## Proteome of human non-tumour kidney tissue adjacent to chromophobe renal cell carcinoma [1-242 of 1939]

Kidney tissue lying next to chromophobe renal cell carcinomas was taken at surgery and analysed as a reference for healthy kidney. Most of the kidney cortex is proximal tubule, which reabsorbs filtered proteins, sugars and amino acids and carries out gluconeogenesis and amino-acid metabolism.

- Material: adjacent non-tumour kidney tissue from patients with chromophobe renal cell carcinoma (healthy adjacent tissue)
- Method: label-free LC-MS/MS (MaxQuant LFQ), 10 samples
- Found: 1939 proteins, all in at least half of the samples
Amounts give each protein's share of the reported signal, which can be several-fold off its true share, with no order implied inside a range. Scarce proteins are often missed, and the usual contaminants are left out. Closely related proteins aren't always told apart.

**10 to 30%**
- ALB [P02768]

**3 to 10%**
- HBA1 [P69905]
- HBB [P68871]

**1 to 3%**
- ACTB [P60709]
- ALDOB [P05062]
- ATP5F1B [P06576]
- GAPDH [P04406]

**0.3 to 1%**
- ACAA2 [P42765]
- ACAT1 [P24752]
- ACO2 [Q99798]
- ACSM2B [Q68CK6]
- ACTA2 [P62736]
- ACTN4 [O43707]
- ACY1 [Q03154]
- ALDH2 [P05091]
- ALDH4A1 [P30038]
- ALDH6A1 [Q02252]
- ANPEP [P15144]
- APOA1 [P02647]
- ASS1 [P00966]
- ATP1A1 [P05023]
- ATP5F1A [P25705]
- BHMT [Q93088]
- CA2 [P00918]
- CNDP2 [Q96KP4]
- ECHS1 [P30084]
- EEF1A1/EEF1A1P5 [P68104]
- ENO1 [P06733]
- FLNA [P21333]
- GATM [P50440]
- GLUD1/GLUD2 [P00367]
- GSTA1/GSTA3 [P08263]
- H2AC20/H2AC18/H2AC14/… [Q16777]
- HSPD1 [P10809]
- HSPE1 [P61604]
- IDH2 [P48735]
- IGHG1 [P01857]
- IGKC [P01834]
- LDHB [P07195]
- MDH2 [P40926]
- PCK2 [Q16822]
- PEBP1 [P30086]
- PGK1 [P00558]
- SERPINA1 [A0A0G2JRN3]
- SPTAN1 [A0A0D9SF54]
- TF [P02787]
- TPI1 [P60174]
- TUBA1B [P68363]
- TUBB4B [P68371]
- VIM [P08670]

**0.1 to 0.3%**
- ABAT [P80404]
- ACAA1 [P09110]
- ACADM [P11310]
- ACADSB [P45954]
- ACO1 [P21399]
- ACSF2 [Q96CM8]
- AGMAT [Q9BSE5]
- AHNAK [Q09666]
- AIFM1 [O95831]
- AK2 [P54819]
- AKR1A1 [P14550]
- ALDH1A1 [P00352]
- ALDH1L1 [O75891]
- ALDH3A2 [P51648]
- ALDH7A1 [P49419]
- ALDOA [P04075]
- ANXA2/ANXA2P2 [P07355]
- ATP1B1 [P05026]
- ATP5PD [O75947]
- ATP6V1A [P38606]
- BGN [P21810]
- C11orf54 [Q9H0W9]
- C3 [P01024]
- CA1 [P00915]
- CALB1 [P05937]
- CAT [P04040]
- CBR1 [P16152]
- CFL1 [P23528]
- CLIC4 [Q9Y696]
- CLTC [Q00610]
- CMBL [Q96DG6]
- COL6A3 [P12111]
- COX4I1 [P13073]
- CRYAB [P02511]
- CRYZ [Q08257]
- CTSD [P07339]
- CYB5A [P00167]
- DDAH1 [O94760]
- DECR1 [Q16698]
- DPEP1 [P16444]
- ECH1 [Q13011]
- EHHADH [Q08426]
- ETFA [P13804]
- EZR [P15311]
- FABP1 [P07148]
- FBP1 [P09467]
- FGG [P02679]
- FH [P07954]
- FLNB [O75369]
- GATD3 [P0DPI2]
- GLS [O94925]
- GLYAT [Q6IB77]
- GPD1 [P21695]
- GPI [P06744]
- GPX3 [P22352]
- GRHPR [Q9UBQ7]
- GSTP1 [P09211]
- H1-2 [P16403]
- H2BC13/H2BC14/H2BC15/… [Q99880]
- HADH [Q16836]
- HADHA [P40939]
- HADHB [P55084]
- HBD [P02042]
- HIBADH [P31937]
- HIBCH [Q6NVY1]
- HP [P00738]
- HPX [P02790]
- HSD17B10 [Q99714]
- HSP90AA1 [P07900]
- HSP90B1 [P14625]
- HSPA1B/HSPA1A [P0DMV9]
- HSPA5 [P11021]
- HSPA8 [P11142]
- HSPA9 [P38646]
- HSPB1 [P04792]
- HSPG2 [P98160]
- IGHG2 [P01859]
- IGLL5/IGLC1 [B9A064]
- KHK [P50053]
- KRT18 [P05783]
- KRT8 [P05787]
- LMNA [P02545]
- LRP2 [P98164]
- LUM [P51884]
- MDH1 [P40925]
- MME [P08473]
- MT-CO2 [P00403]
- MYH9 [P35579]
- MYL6 [P60660]
- NHERF1 [O14745]
- NNT [Q13423]
- PARK7 [Q99497]
- PBLD [P30039]
- PC [P11498]
- PCK1 [P35558]
- PDIA3 [P30101]
- PDZK1/PDZK1P1 [Q5T2W1]
- PFN1 [P07737]
- PGAM1 [P18669]
- PKM [P14618]
- PPIA [P62937]
- PRDX1 [Q06830]
- PRDX2 [P32119]
- PRDX3 [P30048]
- PRDX5 [P30044]
- PRDX6 [P30041]
- RIDA [P52758]
- S100A6 [P06703]
- SDHA [P31040]
- SELENBP1 [Q13228]
- SHMT1 [P34896]
- SLC25A5 [P05141]
- SOD1 [P00441]
- SPTBN1 [Q01082]
- SUCLG1 [P53597]
- SUCLG2 [Q96I99]
- TAGLN [Q01995]
- TKFC [Q3LXA3]
- TTR [P02766]
- TUFM [P49411]
- UBC [B4DV12]
- UQCRC1 [P31930]
- VCL [P18206]
- VDAC1 [P21796]
- YWHAE [P62258]
- YWHAZ [P63104]

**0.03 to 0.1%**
- A2M [P01023]
- ACADVL [P49748]
- ACSL1 [P33121]
- AHCY [P23526]
- AK4 [P27144]
- ALDH1B1 [P30837]
- ALDH9A1 [P49189]
- ANXA4 [P09525]
- ANXA5 [P08758]
- ANXA6 [P08133]
- BLVRB [P30043]
- CALR [P27797]
- CANX [P27824]
- CDH16 [O75309]
- CKB [P12277]
- COL18A1 [P39060]
- COX5A [P20674]
- COX5B [P10606]
- CRYL1 [Q9Y2S2]
- CS [O75390]
- CTSB [P07858]
- CUBN [O60494]
- DCXR [Q7Z4W1]
- DLST [P36957]
- DMGDH [Q9UI17]
- DPYS [Q14117]
- ECHDC3 [Q96DC8]
- EPHX1 [P07099]
- ETFB [P38117]
- FGA [P02671]
- FGB [P02675]
- FTCD [O95954]
- GDI2 [P50395]
- GOT1 [P17174]
- GOT2 [P00505]
- GSN [P06396]
- HNRNPA2B1 [P22626]
- HNRNPK [P61978]
- IDH1 [O75874]
- IGHA1 [P01876]
- IMMT [Q16891]
- LAP3 [P28838]
- LDHA [P00338]
- LRPPRC [P42704]
- MAOB [P27338]
- MIF [P14174]
- MSN [P26038]
- NDUFS1 [P28331]
- NIT2 [Q9NQR4]
- OGDH [Q02218]
- ORM1 [P02763]
- P4HB [P07237]
- PCCA [P05165]
- PCCB [P05166]
- PDHB [P11177]
- PHB1 [P35232]
- RBP4 [P02753]
- SLC25A3 [F8VVM2]
- SOD2 [P04179]
- TLN1 [Q9Y490]
- TXN [P10599]
- UBA1 [P22314]
- UGT2B7 [P16662]
- UQCRC2 [P22695]
- VCP [P55072]
- VDAC2 [P45880]

Albumin and haemoglobin lead the list because the kidney is heavily perfused and blood remains in the tissue, so plasma proteins such as transferrin, immunoglobulins and alpha-1-antitrypsin also rank high. Below them come typical proximal tubule enzymes, including aldolase B, glycine amidinotransferase (the first step of creatine synthesis), betaine-homocysteine methyltransferase, mitochondrial PEPCK and argininosuccinate synthase.